## Sus scrofa NP_001193276.1 (periostin isoform 1 precursor)

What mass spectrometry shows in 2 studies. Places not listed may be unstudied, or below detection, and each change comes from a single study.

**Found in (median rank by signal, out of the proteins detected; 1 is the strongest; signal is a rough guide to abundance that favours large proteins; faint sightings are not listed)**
- skeletal muscle (upper arm) — #180 of 1600 (1 study)
- skeletal muscle (thigh) — #250 of 1700 (1 study)
- heart — #920 of 1700 (1 study)